## Caenorhabditis elegans lec-12 Galectin [Q5ZR27]

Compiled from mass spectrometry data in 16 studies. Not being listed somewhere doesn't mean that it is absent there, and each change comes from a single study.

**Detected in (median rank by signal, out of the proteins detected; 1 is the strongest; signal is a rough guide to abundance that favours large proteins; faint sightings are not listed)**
- adult worm | no. 170 of 2100 (1 study)
- intestine | no. 1300 of 2100 (1 study)
- whole body | no. 2000 of 5100 (4 studies, 1400 to 3200)
- whole organism | no. 1900 of 4300 (4 studies, 1900 to 2100)
- young adult | no. 2100 of 5200 (2 studies, 1400 to 2800)
- whole animal | no. 2200 of 5000 (3 studies, 1500 to 2900)

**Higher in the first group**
- ufd-3 mutant vs wild type [whole Caenorhabditis elegans worms]: 1.6-fold (n=3)
- day 5 vs day 1 of adulthood, wild type [whole adult C. elegans worms]: 1.6-fold (n=4)
- day 15 vs day 1 of adulthood, wild type [whole adult C. elegans worms]: 2.2-fold (n=4)

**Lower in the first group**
- ncl-1 RNAi vs control RNAi at adult day 2 [whole adult Caenorhabditis elegans worms fed E. coli HT115]: 1.5-fold (n=5)
- 200 µg/mL silica nanoparticles vs water mock control [whole 4-day-old adult Caenorhabditis elegans EG1285 unc-47p::GFP GABAergic reporter worms]: 2.2-fold (n=6)

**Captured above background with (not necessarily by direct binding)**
- SUTU-7::TurboID pull-down vs SEC-61.B TurboID control [streptavidin pull-downs of biotinylated proteins from whole L4/young adult Caenorhabditis elegans MP3 strain]: 2.1-fold (n=3)
- SUTU-7::TurboID pull-down in maco-1 mutant vs SEC-61.B TurboID control [streptavidin pull-downs of biotinylated proteins from whole L4/young adult Caenorhabditis elegans MP3 strain]: 2-fold (n=3)

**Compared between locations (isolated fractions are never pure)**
- gonad vs intestine, single-worm tissue [Caenorhabditis elegans]: 4.4-fold lower (n=6)